Proteome of Streptomyces coelicolor M1152 expressing the POP3CO variant of the fuelimycin polycyclopropane pathway (1 to 219 of 1759)

Streptomyces coelicolor M1152 is a genome-reduced host strain used for expressing foreign biosynthetic gene clusters. Here it carries a variant of the pfl pathway from Streptomyces albireticuli. This iterative polyketide synthase system builds fatty acids bearing many cyclopropane rings, which are candidate high-energy fuels. Its parts are an iterative polyketide synthase, a radical SAM cyclopropanase, a ketoreductase and a thioesterase, and the cells were grown in R5 medium.

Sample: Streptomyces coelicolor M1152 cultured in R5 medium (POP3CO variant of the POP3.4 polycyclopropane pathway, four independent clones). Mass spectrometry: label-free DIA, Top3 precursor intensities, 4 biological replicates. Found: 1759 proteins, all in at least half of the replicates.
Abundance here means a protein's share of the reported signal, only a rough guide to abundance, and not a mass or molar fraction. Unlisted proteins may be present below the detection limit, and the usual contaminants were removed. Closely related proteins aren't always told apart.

Pop1, Uncharacterized protein [HGGFVDDVDLFDAAFFGISDAEAAR3] | 47000 ppm
tuf1, Elongation factor Tu-1 [ELLSEYEFPGDDVPVVK2] | 32000 ppm
groL2, 60 kDa chaperonin 2 [AVEAVSAALLEQAK2] | 28000 ppm
groL1, 60 kDa chaperonin 1 [ISSIADLLPLLEK2] | 18000 ppm
atpA, ATP synthase subunit alpha [TGEVLSVAVGEGYLGR2] | 15000 ppm
atpD, ATP synthase subunit beta [FTQAGSEVSTLLGR2] | 12000 ppm
rpoC, DNA-directed RNA polymerase subunit beta' [VIAPANVDLGDVLIDALVAHGVEEVK3] | 11000 ppm
SCO4277, Putative tellurium resistance protein [IVFPVSIYDAENR2] | 8900 ppm
Pop2, Radical SAM protein [PAIVLTPDFVNNYLDSHLAER3] | 8700 ppm
SCO5999, Aconitate hydratase [VLLENLLR2] | 8300 ppm
SCO1998, 30S ribosomal protein S1 [VIDIDLER2] | 8200 ppm
SCO7000, Isocitrate dehydrogenase [TFEIPTTGTVR2] | 8100 ppm
dnaK, Chaperone protein DnaK [EAGEIAGLNVLR2] | 7600 ppm
groS, 10 kDa chaperonin [EKPQEGVVLAVGPGR3] | 7500 ppm
SCO2180, Dihydrolipoyl dehydrogenase [TLPGLEIDGNR2] | 7500 ppm
SCO2999, Uncharacterized protein [EDDSLAAVAGTGLGILR2] | 7100 ppm
rpsB, 30S ribosomal protein S2 [VIADAVAEGLIAR2] | 7000 ppm
rpoB, DNA-directed RNA polymerase subunit beta [GENIPEPGIPESFK2] | 6900 ppm
SCO5281, Putative 2-oxoglutarate dehydrogenase [IPYEPVR2] | 6600 ppm
SCO0641, Tellurium resistance protein [EAPGLTAVLVGLGWDVR2] | 6600 ppm
fusA, Elongation factor G 1 [GVQPLLDAVVR2] | 6100 ppm
gap, Glyceraldehyde-3-phosphate dehydrogenase [VPVPTGSATDLVVELQR2] | 5800 ppm
Pop3, Beta-ketoacyl-ACP reductase [ADDLPLAGR2] | 5400 ppm
SCO5477, Putative oligopeptide-binding lipoprotein [TIVFHLPQANSDFEEMLALTSASPVR3] | 5200 ppm
SCO5178, Putative sulfurylase [DTIQGINPLVDVILHQER3] | 5100 ppm
SCO3835, Putative dehydrogenase [EVTNPEFPDAVVR2] | 4900 ppm
ppc, Phosphoenolpyruvate carboxylase [LAENIDLVWQTDELR2] | 4800 ppm
pnp, Polyribonucleotide nucleotidyltransferase [IGEVIGPK2] | 4700 ppm
SCO2736, Citrate synthase [GYPIEQLAER2] | 4600 ppm
rpoA, DNA-directed RNA polymerase subunit alpha [TLVELFGLAR2] | 4300 ppm
SCO2183, Pyruvate dehydrogenase E1 component [DAMDADAALLR2] | 4200 ppm
SCO1773, Alanine dehydrogenase [GVLPGGVPGVLAGR2] | 4100 ppm
SCO1388, Putative mannose-1-phosphate guanyltransferase [DLENVPLPVAR2] | 4100 ppm
SCO0379, Catalase [PENNQKPLTTVAGAPVPDNQNSLTSGPR3] | 4100 ppm
SCO3607, Putative secreted protein [FTLDLSSR2] | 4000 ppm
SCO3899, Uncharacterized protein [LEVWDSPNSAGVIIDALR2] | 3800 ppm
rspG, 30S ribosomal protein S7 [RPVIIDPVYGSPLVTSLINK3] | 3700 ppm
pepA, Probable cytosol aminopeptidase [GAGGPSVAPGAEAVDK2] | 3700 ppm
clpB, Chaperone protein ClpB [NNPVLIGEPGVGK2] | 3600 ppm
SCO4856, Putative succinate dehydrogenase flavoprotein subunit [LPDITEFAR2] | 3600 ppm
eno1, Enolase 1 [PSIDVVVAR2] | 3600 ppm
SCO5676, Putative 4-aminobutyrate aminotransferase [GIAGGLPLSAVTGR2] | 3500 ppm
sucC1, Succinyl-CoA ligase [TPIDAIDGVTPEK2] | 3400 ppm
mdh, Malate dehydrogenase [IASGQLLGADVPVK2] | 3400 ppm
atpH, ATP synthase subunit delta [MVAVVTSAVPLSDTQK2] | 3400 ppm
SCO2181, Putative dihydrolipoamide succinyltransferase [ISPDELAGATFTISNTGSR2] | 3300 ppm
SCO5520, Delta-1-pyrroline-5-carboxylate dehydrogenase [GVINLVTGDGIAVSEVALEHR3] | 3300 ppm
rpsD, 30S ribosomal protein S4 [TGEALVIELER2] | 3200 ppm
pckG, Phosphoenolpyruvate carboxykinase [ADGVETPIGVLPTK2] | 3200 ppm
SCO2368, Uncharacterized protein [YDLSEDASTETAMVFGELYR3] | 3200 ppm
SCO3373, Putative Clp-family ATP-binding protease [ALESLGISLEAVR2] | 3200 ppm
rplB, 50S ribosomal protein L2 [VENGPGADIKPGNNLALR3] | 3200 ppm
secA, Protein translocase subunit SecA [GLDPEEHIEEWAAALPAALER3] | 3100 ppm
rplE, 50S ribosomal protein L5 [IVVNMGVGDAAR2] | 3100 ppm
thiC, Phosphomethylpyrimidine synthase [RGEITPEMEYVAVR3] | 3000 ppm
SCO2777, Acetyl/propionyl CoA carboxylase alpha subunit [LQVEHPVTELVTGLDLVEWQLR3] | 3000 ppm
hpd, 4-hydroxyphenylpyruvate dioxygenase [VPVDVLR2] | 3000 ppm
SCO3967, Conserved hypothetical membrane protein [FPVSIGALPEDADQLVFK2] | 3000 ppm
infB, Translation initiation factor IF-2 [RQEYEAMQAPSVGGVMLPR3] | 2900 ppm
rpsL, 30S ribosomal protein S12 [PTIQQLVR2] | 2900 ppm
tig, Trigger factor [LLELVEVPVPEK2] | 2800 ppm
rplF, 50S ribosomal protein L6 [LPIAVPAGVDVTIDGR2] | 2800 ppm
SCO5044, Fumarate hydratase class I [QVTDAC(UniMod:4)DAHGGFYLGSIGGPAAR3] | 2700 ppm
SCO5415, Isobutyryl-CoA mutase A [GIEDGWFTGEIAESAFR2] | 2700 ppm
htpG, Chaperone protein HtpG [LLPEPGGDGSDGEGAEAR2] | 2700 ppm
folD, Bifunctional protein FolD [IMGDVHPGVAEVAAWISPNPGGVGPMTR3] | 2600 ppm
glyQS, Glycine--tRNA ligase [VSLDQIEGYLASR2] | 2500 ppm
SCO2018, Putative aminopeptidase [ESLSGLPDPLTR2] | 2500 ppm
SCO3831, E1-alpha branched-chain alpha keto acid dehydrogenase [LVDGNDAAAVHEVLSDAVR3] | 2500 ppm
aspS, Aspartate--tRNA ligase [FLTEENVAELTK2] | 2400 ppm
gyrA, DNA gyrase subunit A [AVVEVEEIQNR2] | 2400 ppm
SCO3829, Putative dihydrolipoamide acyltransferase component E2 [LPDLGEGLTEAEIVR2] | 2400 ppm
aroA2, 3-phosphoshikimate 1-carboxyvinyltransferase 2 [TEVGDDSITVTGGPLR2] | 2400 ppm
SCO5776, Glutamate binding protein [GDVDFIAATYSITPER2] | 2400 ppm
atpF, ATP synthase subunit b [AEAAQTEAQSVLEQYK2] | 2400 ppm
SCO1935, Transketolase [SFEVSDEVIEHTR3] | 2400 ppm
SCO2635, Putative aminopeptidase [IEGLDVDQELR2] | 2400 ppm
SCO3767, Uncharacterized protein [EAC(UniMod:4)YALDLPPHEFDL2] | 2300 ppm
SCO2643, Aminopeptidase N [DNVWEFEPTPR2] | 2300 ppm
SCO1089, Uncharacterized protein [GPDALDLTLPPR2] | 2300 ppm
SCO2779, Acyl-CoA dehydrogenase [VPAANLLGELGR2] | 2300 ppm
rpsO, 30S ribosomal protein S15 [EGDTGSPEVQVALLSR2] | 2300 ppm
guaB, Inosine-5'-monophosphate dehydrogenase [SSVGIDVVGGNVATR2] | 2300 ppm
gpmA, 2,3-bisphosphoglycerate-dependent phosphoglycerate mutase [DAGLLPDVVHTSVQK2] | 2200 ppm
tsf, Elongation factor Ts [AAPADLEALLASEIEPGK2] | 2200 ppm
tal2, Transaldolase 2 [LSDEGVAIWLDDLSR2] | 2200 ppm
SCO1965, Putative export associated protein [QPVDVVFFR2] | 2200 ppm
rpsE, 30S ribosomal protein S5 [GLPLEDVAPAALLR2] | 2100 ppm
SCO2776, Acetyl/propionyl CoA carboxylase, beta subunit [ADPQDLYGVVPVDSR2] | 2100 ppm
rplP, 50S ribosomal protein L16 [VWINIYPDRPLTK3] | 2100 ppm
SCO5113, BldKB, putative ABC transport system lipoprotein [QAVLISTALEK2] | 2100 ppm
pepPI, Xaa-Pro aminopeptidase 1 [LVEWGLVEGPVER2] | 2100 ppm
rpsC, 30S ribosomal protein S3 [ANVDYGFFEAK2] | 2100 ppm
rplD, 50S ribosomal protein L4 [STVDILSPAGEK2] | 2100 ppm
rplW, 50S ribosomal protein L23 [VTGVNTINR2] | 2100 ppm
SCO1925, Uncharacterized protein [ELPMEYALELNR2] | 2100 ppm
rplA, 50S ribosomal protein L1 [VLVFATGDR2] | 2100 ppm
SCO4645, Aspartate aminotransferase [LSYALGDEDLVEGVSR2] | 2000 ppm
glyA, Serine hydroxymethyltransferase [SLLNTPLHELDPDVAAAVDAELDR3] | 2000 ppm
vdh, Valine dehydrogenase [IYDTTLAIFAR2] | 1900 ppm
gcvP, Glycine dehydrogenase (decarboxylating) [VGSGAWPADDNPLR2] | 1900 ppm
sodF1, Superoxide dismutase [GANDTLEQLAEAR2] | 1900 ppm
SCO5423, Pyruvate kinase [GINLPGAAVNVPALSEK2] | 1900 ppm
ilvC1, Ketol-acid reductoisomerase 1 [LIVDLMYEGGLEK2] | 1900 ppm
ftsH, ATP-dependent zinc metalloprotease FtsH [LIDNHMLDEAIDR3] | 1900 ppm
SCO1223, Ornithine aminotransferase [TTTIVSFSTDETAR2] | 1900 ppm
rpsM, 30S ribosomal protein S13 [DLSEEQLVAIR2] | 1800 ppm
SCO4809, Succinyl-CoA ligase [IIGPNC(UniMod:4)PGIITPGQSNVGIIPGDITKPGR3] | 1800 ppm
SCO5399, Probable acetoacetyl-coA thiolase [SSASNGTTSVIVAGAR2] | 1800 ppm
clpP2, ATP-dependent Clp protease proteolytic subunit 2 [GQVSDLEIAANEILR2] | 1800 ppm
SCO6265, Gamma-butyrolactone binding protein [HILPAIAVPSVLAALDLSEER3] | 1800 ppm
qcrA, Ubiquinol-cytochrome c reductase iron-sulfur subunit [PADETNPFADPGLPPHEPR3] | 1800 ppm
SCO3830, Putative branched-chain alpha keto acid dehydrogenase E1 beta subunit [AEGWDLEVVDLR2] | 1800 ppm
rplM, 50S ribosomal protein L13 [QWHVIDAQDVVLGR3] | 1800 ppm
fba, Fructose-bisphosphate aldolase [PIATPEVYNEMLDR2] | 1700 ppm
SCO5836, DNA topoisomerase (ATP-hydrolyzing) [GLVVTELPFAVGPEK2] | 1700 ppm
SCO2677, Putative ABC transpoter ATP-binding protein [VILDDVTLSFLPGAK2] | 1700 ppm
pheT, Phenylalanine--tRNA ligase beta subunit [EYVDLPATETGR2] | 1700 ppm
rho, Transcription termination factor Rho [LVELGHDVVVLLDSITR3] | 1700 ppm
SCO1922, Putative ABC transporter ATP-binding subunit [ETGEVGTLLITHYTR3] | 1700 ppm
purH, Bifunctional purine biosynthesis protein PurH [YADVLLAVEGGGFDLAAR2] | 1700 ppm
asd, Aspartate-semialdehyde dehydrogenase [IRQDETVDNGLALFVSNDNLR3] | 1700 ppm
katG, Catalase-peroxidase [EAGFPVEVPFAAGR2] | 1700 ppm
SCO1081, Putative electron transfer flavoprotein, alpha subunit [ESTGRPELTEAAIVVSGGR3] | 1700 ppm
SCO2592, Exopolysaccharide phosphotransferase SCO2592 [EQPFFSVDER2] | 1700 ppm
ahcY, Adenosylhomocysteinase [VILELLTR2] | 1600 ppm
gltX, Glutamate--tRNA ligase [TVGLPLFESLEVLGK2] | 1600 ppm
SCO4771, Putative inosine-5'-monophosphate dehydrogenase [IGELGGLGVLNLEGLWTR2] | 1600 ppm
alaS, Alanine--tRNA ligase [GVALVTGQVPDGTTADDLRK3] | 1600 ppm
proS, Proline--tRNA ligase [DSYSFDVADEGLAESYALHR3] | 1600 ppm
SCO0805, Putative prolyl aminopeptidase [FTVPLDHADPTGETIELYAR3] | 1600 ppm
SCO1924, Uncharacterized protein [SFVVTFGGDLVR2] | 1500 ppm
rpsJ, 30S ribosomal protein S10 [LIDILDPTPK2] | 1500 ppm
arc, Proteasome-associated ATPase [VNVSPSVELDELR2] | 1500 ppm
gcvT, Aminomethyltransferase [GSHEPYEVVALPFYK3] | 1500 ppm
atpG, ATP synthase gamma chain [QVDTYIVGR2] | 1500 ppm
SCO6042, Uncharacterized protein [SHIPAFLADETPR2] | 1500 ppm
SCO2625, UPF0256 protein SCO2625 [MTVPGGAQVR2] | 1500 ppm
rpsH, 30S ribosomal protein S8 [SHIAEILQQEGFITGWK3] | 1400 ppm
trxB, Thioredoxin reductase [TNLTGVFGAGDVVDHTYR3] | 1400 ppm
SCO5459, Putative enoyl-coA hydratase [ADEALALGLVDR2] | 1400 ppm
rplO, 50S ribosomal protein L15 [LAALYPEGGEVTVEGLVAK2] | 1400 ppm
rplR, 50S ribosomal protein L18 [AAGVEAVVFDR2] | 1400 ppm
glnA, Glutamine synthetase [AEISLELER2] | 1400 ppm
SCO1294, Putative cystathionine gamma-synthase [IDAFAATGAEPDGPPVYGR2] | 1400 ppm
SCO3615, Aspartokinase [VTVVGVPDKPGEAAAIFR3] | 1400 ppm
rplL, 50S ribosomal protein L7/L12 [ELTSLGLK2] | 1400 ppm
SCO7510, Peptidyl-prolyl cis-trans isomerase [IVFELFEDVTPK2] | 1400 ppm
SCO5657, Aldehyde dehydrogenase [SEEIPPMVDQIR2] | 1400 ppm
SCO3610, Putative peptide hydrolase [EWAVASGLADPER2] | 1400 ppm
SCO3816, Putative branched-chain alpha keto acid dehydrogenase E1 beta subunit [LIVVHEAPVFLGSGAEIAAR3] | 1400 ppm
SCO3817, Putative branched-chain alpha keto acid dehydrogenase E1 alpha subunit [VDGNDVLASLAVTR2] | 1400 ppm
SCO5837, Zinc protease [LAGAPSLGWLDVK2] | 1400 ppm
SCO3285, Putative large glycine/alanine rich protein [ETAEQVLAEFETVR2] | 1400 ppm
ispG2, 4-hydroxy-3-methylbut-2-en-1-yl diphosphate synthase 2 [VGIQILESLNLR2] | 1400 ppm
SCO6009, Solute-binding protein [VGLLLPENQTAR2] | 1400 ppm
SCO5838, Putative protease [VVIVDRPGAVQTQLLIGR3] | 1400 ppm
SCO5293, Putative oxygenase subunit [VELTDAGGTLAGR2] | 1400 ppm
SCO7417, Putative cytochrome P450-family protein [FAAEDVPVGDR2] | 1400 ppm
SCO1480, Uncharacterized protein [GLGSNQIASLER2] | 1400 ppm
tpiA, Triosephosphate isomerase [HGLTPILC(UniMod:4)VGEELDVR2] | 1400 ppm
rplT, 50S ribosomal protein L20 [ILAELAVNDPNAFAALVEVAQK3] | 1400 ppm
SCO2951, Putative malate oxidoreductase [ADLVDAAPESALR2] | 1400 ppm
SCO1074, Putative peptidase [SSNPVAETVASLMPR2] | 1400 ppm
SCO0884, Probable oxidoreductase [AVDVPIAVAGSSLYGDGYK2] | 1300 ppm
pat, Putative phenylalanine aminotransferase [VPSDVLVVLDEAYR2] | 1300 ppm
aroH, Phospho-2-dehydro-3-deoxyheptonate aldolase [LGPSTTAEEALQYIER2] | 1300 ppm
thrS, Threonine--tRNA ligase [QNLELVADPGGAAFYGPK2] | 1300 ppm
pafA, Pup--protein ligase [TLDAIEAEDLDR2] | 1300 ppm
acsA, Acetyl-coenzyme A synthetase [EPTETLDWSNPPFAK2] | 1300 ppm
SCO1903, Putative transport associated protein [LIDAASGEELVR2] | 1300 ppm
csd, Probable cysteine desulfurase [TQLPGLLDTEAIR2] | 1300 ppm
rplS, 50S ribosomal protein L19 [SHLLDSVDAASLR2] | 1300 ppm
SCO2369, Putative thiol-specific antioxidant protein [GTFVIDQEGVVR2] | 1300 ppm
SCO2726, Methylmalonic acid semialdehyde dehydrogenase [VAELLSEAGLPDGVFNVVHGDK3] | 1300 ppm
purA, Adenylosuccinate synthetase [PALVLLGAQWGDEGK2] | 1300 ppm
SCO6310, Putative cytochrome P450 [STEQISDYLISQFGSR2] | 1200 ppm
rplC, 50S ribosomal protein L3 [GAVPGPNGGLVLVR2] | 1200 ppm
SCO5047, Fructose-1,6-bisphosphatase [TPEDVTVVILDRPR3] | 1200 ppm
SCO5745, Uncharacterized protein [VPPGLVVDVK2] | 1200 ppm
SCO2003, DNA polymerase I [DMELPTSALLAR2] | 1200 ppm
glmS, Glutamine--fructose-6-phosphate aminotransferase [isomerizing] [IPADAEPASEFR2] | 1200 ppm
SCO0741, Putative oxidoreductase [LELPLLDVFGR2] | 1200 ppm
metK, S-adenosylmethionine synthase [FEIGGPMGDAGLTGR2] | 1200 ppm
valS, Valine--tRNA ligase [VLGEVLDVTLR2] | 1200 ppm
SCO2778, Hydroxymethylglutaryl-CoA lyase [TVDEALAMFEPVVTR2] | 1200 ppm
SCO1296, Uncharacterized protein [LPDFSPAGQEALAELAR2] | 1200 ppm
SCO2611, Rod shape-determining protein [GIVLTGGGALLR2] | 1200 ppm
hrdB, RNA polymerase principal sigma factor HrdB [EPTPEELAK2] | 1200 ppm
glmU, Bifunctional protein GlmU [SAIRPAAVVVLAAGEGTR3] | 1200 ppm
infC, Translation initiation factor IF-3 [LVGPSGEQVGIVPLAK2] | 1200 ppm
SCO1088, Putative oxidoreductase [TELGDWDLLEK2] | 1100 ppm
leuS, Leucine--tRNA ligase [GIAVPAAEVEER2] | 1100 ppm
gyrB, DNA gyrase subunit B [GLLESASLPGK2] | 1100 ppm
zwf, Glucose-6-phosphate 1-dehydrogenase [LILDVLLGDANLFPR2] | 1100 ppm
glpK2, Glycerol kinase 2 [IAESIGVPMQMLPEIR2] | 1100 ppm
SCO3877, Putative 6-phosphogluconate dehydrogenase [VVWVMVPAGEATQATVDR2] | 1100 ppm
SCO4855, Succinate dehydrogenase iron-sulfur subunit [LEILNDR2] | 1100 ppm
lysS, Lysine--tRNA ligase [ILGELDPANPIASLDEARPR3] | 1100 ppm
SCO1254, Adenylosuccinate lyase [VLNQVDLASIAER2] | 1100 ppm
fumC, Fumarate hydratase class II [ATGLPLTEAR2] | 1100 ppm
SCO2792, AraC-family transcriptional regulator [SITSPPPEEALDALR2] | 1100 ppm
SCO3571, Putative transcriptional regulator [TNDAMSDLVFSDVPGR2] | 1100 ppm
SCO4199, Uncharacterized protein [SVGVAAEYAVK2] | 1100 ppm
SCO1814, Enoyl-[acyl-carrier-protein] reductase [SIPGFSDLAAVWDSR2] | 1100 ppm
rplQ, 50S ribosomal protein L17 [SIVHTLFTEIGPR2] | 1100 ppm
sodN, Superoxide dismutase [ALDYIAQIDK2] | 1100 ppm
SCO5480, Oligopeptide ABC transporter ATP-binding protein [ALMSAVPIPDPAR2] | 1100 ppm
SCO2599, Uncharacterized protein [NNLEAAEEIVR2] | 1100 ppm
SCO5515, Probable D-3-phosphoglycerate dehydrogenase [AELLPAIADVDAILVR2] | 1100 ppm
SCO2065, Uncharacterized protein [ATATMHAAADDQSGESLVPFSTER3] | 1100 ppm
SCO0705, Uncharacterized protein [QLTDEWIEFGGLGR2] | 1100 ppm
SCO1815, Probable 3-oxacyl-(Acyl-carrier-protein) reductase [ANIVSQVPLGR2] | 1100 ppm
purL, Phosphoribosylformylglycinamidine synthase subunit PurL [TPLDTVEHATATPDVELPWAELGLK3] | 1100 ppm
nrdJ, Vitamin B12-dependent ribonucleotide reductase [LALDFLPFETR2] | 1100 ppm
SCO6222, Putative aminotransferase [ILTLPHAEDLEAAIGR3] | 1100 ppm
SCO3815, Putative dihydrolipoamide acyltransferase component [VLADVAAVLEQPK2] | 1100 ppm
SCO1706, Putative aldehyde dehydrogenase [SANVILPSADLAK2] | 1100 ppm
SCO6828, Putative secreted protein [GADPAASFGGGSDDELPAR2] | 1100 ppm

The heterologous iterative polyketide synthase (Pop1) is the single most abundant protein, above elongation factor Tu and the GroEL chaperonins. The radical SAM cyclopropanase (Pop2) and the ketoreductase (Pop3) sit well below it. The rest of the top ranks are the usual bacterial core: translation factors, chaperones, ATP synthase, RNA polymerase and TCA-cycle enzymes.